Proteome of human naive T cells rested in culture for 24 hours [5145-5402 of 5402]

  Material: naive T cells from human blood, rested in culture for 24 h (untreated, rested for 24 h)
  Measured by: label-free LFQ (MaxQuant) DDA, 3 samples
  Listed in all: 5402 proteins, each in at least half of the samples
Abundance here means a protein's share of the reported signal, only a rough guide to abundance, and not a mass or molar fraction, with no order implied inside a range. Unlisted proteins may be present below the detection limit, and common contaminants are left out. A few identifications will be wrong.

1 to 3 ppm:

| gene | name |
| --- | --- |
| AGTPBP1 | Cytosolic carboxypeptidase 1 |
| ALG1 | Chitobiosyldiphosphodolichol beta-mannosyltransferase |
| ANKRD28 | Serine/threonine-protein phosphatase 6 regulatory ankyrin repeat subunit A |
| ARHGAP26 | Rho GTPase-activating protein 26 |
| ARNT | Aryl hydrocarbon receptor nuclear translocator |
| ATP6AP2 | Renin receptor |
| BICRA | BRD4-interacting chromatin-remodeling complex-associated protein |
| BRAT1 | Integrator complex assembly factor BRAT1 |
| CALCOCO1 | Calcium-binding and coiled-coil domain-containing protein 1 |
| CCDC28A | Coiled-coil domain-containing protein 28A |
| CD96 | T-cell surface protein tactile |
| CDC123 | Translation initiation factor eIF2 assembly protein |
| CERS2 | Ceramide synthase 2 |
| CFAP53 | Cilia- and flagella-associated protein 53 |
| CLUH | Clustered mitochondria protein homolog |
| CTU2 | Cytoplasmic tRNA 2-thiolation protein 2 |
| CYBA | Cytochrome b-245 light chain |
| DHX57 | Putative ATP-dependent RNA helicase DHX57 |
| DPH6 | Diphthine--ammonia ligase |
| DPP4 | Dipeptidyl peptidase 4 |
| ECE1 | Endothelin-converting enzyme 1 |
| ENDOG | Endonuclease G, mitochondrial |
| ERICH1 | Glutamate-rich protein 1 |
| FCMR | Immunoglobulin mu Fc receptor |
| FRMD8 | FERM domain-containing protein 8 |
| GANC | Neutral alpha-glucosidase C |
| GATAD1 | GATA zinc finger domain-containing protein 1 |
| GATB | Glutamyl-tRNA(Gln) amidotransferase subunit B, mitochondrial |
| GEMIN2 | Gem-associated protein 2 |
| GGA2 | ADP-ribosylation factor-binding protein GGA2 |
| GK/GK3 | Glycerol kinase |
| GLA | Alpha-galactosidase A |
| GLCCI1 | Glucocorticoid-induced transcript 1 protein |
| GLUL | Glutamine synthetase |
| GNG8 | Guanine nucleotide-binding protein G(I)/G(S)/G(O) subunit gamma-8 |
| HAUS4 | HAUS augmin-like complex subunit 4 |
| HAX1 | HCLS1-associated protein X-1 |
| HMGB3 | High mobility group protein B3 |
| HSPA13 | Heat shock 70 kDa protein 13 |
| IGF1R | Insulin-like growth factor 1 receptor |
| IGKV1-12/IGKV1D-12/IGKV1D-16/… | Immunoglobulin kappa variable 1-12 |
| IGLV3-25/IGLV3-27 | Immunoglobulin lambda variable 3-25 |
| IQSEC1 | IQ motif and SEC7 domain-containing protein 1 |
| JAK3 | Tyrosine-protein kinase JAK3 |
| LRRC41 | Leucine-rich repeat-containing protein 41 |
| LRRC8D | Volume-regulated anion channel subunit LRRC8D |
| MAP2K5 | Dual specificity mitogen-activated protein kinase kinase 5 |
| MED10 | Mediator of RNA polymerase II transcription subunit 10 |
| MED30 | Mediator of RNA polymerase II transcription subunit 30 |
| MGME1 | Mitochondrial genome maintenance exonuclease 1 |
| MICU1 | Calcium uptake protein 1, mitochondrial |
| MICU2 | Calcium uptake protein 2, mitochondrial |
| MRPS21 | Small ribosomal subunit protein bS21m |
| NAA38 | N-alpha-acetyltransferase 38, NatC auxiliary subunit |
| NBDY | Negative regulator of P-body association |
| NEDD9 | Enhancer of filamentation 1 |
| NMNAT3 | Nicotinamide/nicotinic acid mononucleotide adenylyltransferase 3 |
| NSMAF | Protein FAN |
| NSMCE2 | E3 SUMO-protein ligase NSE2 |
| PDCD2 | Programmed cell death protein 2 |
| PGM3 | Phosphoacetylglucosamine mutase |
| PHF12 | PHD finger protein 12 |
| PHF20 | PHD finger protein 20 |
| PIK3IP1 | Phosphoinositide-3-kinase-interacting protein 1 |
| PLBD2 | Putative phospholipase B-like 2 |
| POP5 | Ribonuclease P/MRP protein subunit POP5 |
| POP7 | Ribonuclease P protein subunit p20 |
| PPFIA1 | Liprin-alpha-1 |
| PPP1R3D | Protein phosphatase 1 regulatory subunit 3D |
| PRDM10 | PR domain zinc finger protein 10 |
| PRKCI | Protein kinase C iota type |
| PUS7 | Pseudouridylate synthase 7 homolog |
| QRSL1 | Glutamyl-tRNA(Gln) amidotransferase subunit A, mitochondrial |
| RAP1GAP2 | Rap1 GTPase-activating protein 2 |
| RASGRF2 | Ras-specific guanine nucleotide-releasing factor 2 |
| RNASEL | 2-5A-dependent ribonuclease |
| RNF14 | E3 ubiquitin-protein ligase RNF14 |
| SERGEF | Secretion-regulating guanine nucleotide exchange factor |
| SIN3B | Paired amphipathic helix protein Sin3b |
| SLC25A19 | Mitochondrial thiamine pyrophosphate carrier |
| SLC44A1 | Choline transporter-like protein 1 |
| SLC4A2 | Anion exchange protein 2 |
| SMYD1 | Histone-lysine N-methyltransferase SMYD1 |
| SNRNP48 | U11/U12 small nuclear ribonucleoprotein 48 kDa protein |
| SRGAP2 | SLIT-ROBO Rho GTPase-activating protein 2 |
| STK11IP | Serine/threonine-protein kinase 11-interacting protein |
| STRADA | STE20-related kinase adapter protein alpha |
| TADA2B | Transcriptional adapter 2-beta |
| TENT2 | Poly(A) RNA polymerase GLD2 |
| TFAP4 | Transcription factor AP-4 |
| TFDP1 | Transcription factor Dp-1 |
| TGOLN2 | Trans-Golgi network integral membrane protein 2 |
| THADA | tRNA (32-2'-O)-methyltransferase regulator THADA |
| TIMM8B | Mitochondrial import inner membrane translocase subunit Tim8 B |
| TMEM223 | Transmembrane protein 223 |
| TOMM6 | Mitochondrial import receptor subunit TOM6 homolog |
| TRAPPC6A | Trafficking protein particle complex subunit 6A |
| TRAV8-3 | T cell receptor alpha variable 8-3 |
| TRIM13 | E3 ubiquitin-protein ligase TRIM13 |
| UBAP2 | Ubiquitin-associated protein 2 |
| UPF3A | Regulator of nonsense transcripts 3A |
| USP22 | Ubiquitin carboxyl-terminal hydrolase 22 |
| WDR45B | WD repeat domain phosphoinositide-interacting protein 3 |
| YEATS2 | YEATS domain-containing protein 2 |
| ZFAND5 | AN1-type zinc finger protein 5 |
| ZFP64 | Zinc finger protein 64 |
| ZKSCAN1 | Zinc finger protein with KRAB and SCAN domains 1 |
| ZNF174 | Zinc finger protein 174 |
| ZNF330 | Zinc finger protein 330 |
| ZNF414 | Zinc finger protein 414 |
| ZNF526 | Zinc finger protein 526 |

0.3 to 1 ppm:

| symbol | description |
| --- | --- |
| ANKRD13D | Ankyrin repeat domain-containing protein 13D |
| ANKRD17 | Ankyrin repeat domain-containing protein 17 |
| APOBEC3D | DNA dC->dU-editing enzyme APOBEC-3D |
| ASXL1 | Polycomb group protein ASXL1 |
| ATP6V0D2 | V-type proton ATPase subunit d 2 |
| B4GALT1 | Beta-1,4-galactosyltransferase 1 |
| BAG4 | BAG family molecular chaperone regulator 4 |
| BCAP29 | B-cell receptor-associated protein 29 |
| BCL2L11 | Bcl-2-like protein 11 |
| BCOR | BCL-6 corepressor |
| BRF1 | Transcription factor IIIB 90 kDa subunit |
| BRI3BP | BRI3-binding protein |
| C17orf75 | Protein Njmu-R1 |
| C18orf21 | UPF0711 protein C18orf21 |
| C1orf162 | Transmembrane protein C1orf162 |
| CASS4 | Cas scaffolding protein family member 4 |
| CEP68 | Centrosomal protein of 68 kDa |
| CEP78 | Centrosomal protein of 78 kDa |
| DAGLB | Diacylglycerol lipase-beta |
| DGAT1 | Diacylglycerol O-acyltransferase 1 |
| DGKE | Diacylglycerol kinase epsilon |
| DMBT1 | Scavenger receptor cysteine-rich domain-containing protein DMBT1 |
| DNAJB4 | DnaJ homolog subfamily B member 4 |
| ELK3 | ETS domain-containing protein Elk-3 |
| ENDOD1 | Endonuclease domain-containing 1 protein |
| ENTR1 | Endosome-associated-trafficking regulator 1 |
| EOGT | EGF domain-specific O-linked N-acetylglucosamine transferase |
| FAM111A | Serine protease FAM111A |
| FAM117B | Protein FAM117B |
| FAM120C | Constitutive coactivator of PPAR-gamma-like protein 2 |
| FAM136A | Protein FAM136A |
| FAM78A | Protein FAM78A |
| FAR1 | Fatty acyl-CoA reductase 1 |
| FOXN3/FOXN2 | Forkhead box protein N3 |
| FTH1 | Ferritin heavy chain |
| GDAP2 | Ganglioside-induced differentiation-associated protein 2 |
| GTSF1 | Gametocyte-specific factor 1 |
| HERC3 | Probable E3 ubiquitin-protein ligase HERC3 |
| HERPUD2 | Homocysteine-responsive endoplasmic reticulum-resident ubiquitin-like domain member 2 protein |
| HGFAC | Hepatocyte growth factor activator serine protease |
| HPSE | Heparanase |
| IGHV5-51 | Immunoglobulin heavy variable 5-51 |
| IGKV1-8/IGKV1-9 | Immunoglobulin kappa variable 1-8 |
| IGLV3-10 | Immunoglobulin lambda variable 3-10 |
| IL6ST | Interleukin-6 receptor subunit beta |
| ITM2B | Integral membrane protein 2B |
| KIF3A | Kinesin-like protein KIF3A |
| L3MBTL2 | Lethal(3)malignant brain tumor-like protein 2 |
| LMTK2 | Serine/threonine-protein kinase LMTK2 |
| LPGAT1 | Acyl-CoA:lysophosphatidylglycerol acyltransferase 1 |
| LRRC8A | Volume-regulated anion channel subunit LRRC8A |
| LTV1 | Protein LTV1 homolog |
| MALSU1 | Mitochondrial assembly of ribosomal large subunit protein 1 |
| MAN2B2 | Epididymis-specific alpha-mannosidase |
| MAP3K1 | Mitogen-activated protein kinase kinase kinase 1 |
| MED13 | Mediator of RNA polymerase II transcription subunit 13 |
| MED17 | Mediator of RNA polymerase II transcription subunit 17 |
| MED28 | Mediator of RNA polymerase II transcription subunit 28 |
| METTL15 | 12S rRNA N(4)-cytidine methyltransferase METTL15 |
| MGAT4A | Alpha-1,3-mannosyl-glycoprotein 4-beta-N-acetylglucosaminyltransferase A |
| MKRN1 | E3 ubiquitin-protein ligase makorin-1 |
| MLX | Max-like protein X |
| MLXIP | MLX-interacting protein |
| MTG1 | Mitochondrial ribosome-associated GTPase 1 |
| MYO1D | Unconventional myosin-Id |
| NAB2 | NGFI-A-binding protein 2 |
| NCKIPSD | NCK-interacting protein with SH3 domain |
| NTAN1 | Protein N-terminal asparagine amidohydrolase |
| NUDT15 | Nucleotide triphosphate diphosphatase NUDT15 |
| PABIR2 | PABIR family member 2 |
| PACS2 | Phosphofurin acidic cluster sorting protein 2 |
| PAN3 | PAN2-PAN3 deadenylation complex subunit PAN3 |
| PDCL | Phosducin-like protein |
| PIAS4 | E3 SUMO-protein ligase PIAS4 |
| PLEKHM2 | Pleckstrin homology domain-containing family M member 2 |
| PLIN2 | Perilipin-2 |
| POLM | DNA-directed DNA/RNA polymerase mu |
| POMGNT2 | Protein O-linked-mannose beta-1,4-N-acetylglucosaminyltransferase 2 |
| PRDM2 | PR domain zinc finger protein 2 |
| PRKD3 | Serine/threonine-protein kinase D3 |
| R3HCC1L | Coiled-coil domain-containing protein R3HCC1L |
| RAB5IF | GEL complex subunit OPTI |
| RALGPS2 | Ras-specific guanine nucleotide-releasing factor RalGPS2 |
| RBM18 | Probable RNA-binding protein 18 |
| RBM23 | Probable RNA-binding protein 23 |
| RBMX2 | RNA-binding motif protein, X-linked 2 |
| RBSN | Rabenosyn-5 |
| RHOBTB2/RHOBTB1 | Rho-related BTB domain-containing protein 2 |
| RNF149 | E3 ubiquitin-protein ligase RNF149 |
| RNF25 | E3 ubiquitin-protein ligase RNF25 |
| RNF5 | E3 ubiquitin-protein ligase RNF5 |
| RPP25L | Ribonuclease P protein subunit p25-like protein |
| SAP30 | Histone deacetylase complex subunit SAP30 |
| SGPP1 | Sphingosine-1-phosphate phosphatase 1 |
| SINHCAF | SIN3-HDAC complex-associated factor |
| SLC25A10 | Mitochondrial dicarboxylate carrier |
| SLC25A26 | Mitochondrial S-adenosylmethionine carrier protein |
| SLC25A42 | Mitochondrial coenzyme A transporter SLC25A42 |
| SLC33A1 | Acetyl-coenzyme A transporter 1 |
| SLC35E1 | Solute carrier family 35 member E1 |
| SNTB2 | Beta-2-syntrophin |
| TBC1D20 | TBC1 domain family member 20 |
| TC2N | Tandem C2 domains nuclear protein |
| TESPA1 | Protein TESPA1 |
| TFPT | TCF3 fusion partner |
| TGS1 | Trimethylguanosine synthase |
| TJAP1 | Tight junction-associated protein 1 |
| TMC8 | Transmembrane channel-like protein 8 |
| TMEM120A | Transmembrane protein 120A |
| TMEM68 | DGAT1/2-independent enzyme synthesizing storage lipids |
| TMEM87B | Transmembrane protein 87B |
| TMPPE | Transmembrane protein with metallophosphoesterase domain |
| TNKS1BP1 | 182 kDa tankyrase-1-binding protein |
| TOR1AIP2 | Torsin-1A-interacting protein 2 |
| TSEN2 | tRNA-splicing endonuclease subunit Sen2 |
| TSR3 | 18S rRNA aminocarboxypropyltransferase |
| TTC39B | Tetratricopeptide repeat protein 39B |
| UBAC1 | Ubiquitin-associated domain-containing protein 1 |
| UBOX5 | RING finger protein 37 |
| UHMK1 | Serine/threonine-protein kinase Kist |
| UPRT | Uracil phosphoribosyltransferase homolog |
| VCF1 | Protein VCF1 |
| WDR4 | tRNA (guanine-N(7)-)-methyltransferase non-catalytic subunit WDR4 |
| YIF1A | Protein YIF1A |
| YIPF3 | Protein YIPF3 |
| ZBTB1 | Zinc finger and BTB domain-containing protein 1 |
| ZBTB24 | Zinc finger and BTB domain-containing protein 24 |
| ZBTB33 | Transcriptional regulator Kaiso |
| ZCCHC4 | rRNA N(6)-adenosine-methyltransferase ZCCHC4 |
| ZDHHC6 | Palmitoyltransferase ZDHHC6 |
| ZFP36L1 | mRNA decay activator protein ZFP36L1 |
| ZNF131 | Zinc finger protein 131 |
| ZNF217 | Zinc finger protein 217 |
| ZNF264 | Zinc finger protein 264 |
| ZNF646 | Zinc finger protein 646 |
| ZNF654 | Zinc finger protein 654 |
| ZNF655 | Zinc finger protein 655 |
| ZNF672 | Zinc finger protein 672 |
| ZNF773/ZNF419/ZNF154/… | Zinc finger protein 773 |
| ZNF865 | Zinc finger protein 865 |
| ZNHIT3 | Zinc finger HIT domain-containing protein 3 |
| ZZZ3 | ZZ-type zinc finger-containing protein 3 |

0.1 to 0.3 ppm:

| gene | name |
| --- | --- |
| ERGIC2 | Endoplasmic reticulum-Golgi intermediate compartment protein 2 |
| KCTD10 | BTB/POZ domain-containing adapter for CUL3-mediated RhoA degradation protein 3 |
| MCC | Colorectal mutant cancer protein |
| MIB1 | E3 ubiquitin-protein ligase MIB1 |
| ZNF319 | Zinc finger protein 319 |